**Caenorhabditis elegans spig-20 Neuropeptide-Like Protein**

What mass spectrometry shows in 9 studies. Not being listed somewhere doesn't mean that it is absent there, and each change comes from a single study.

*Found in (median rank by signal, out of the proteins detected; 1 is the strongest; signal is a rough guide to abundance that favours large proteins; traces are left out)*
whole organism | #890 of 4300 (4 studies, 190 to 3200)
whole body | #740 of 1800 (3 studies, 480 to 1100)
whole animal | #1200 of 4700 (2 studies, 540 to 1900)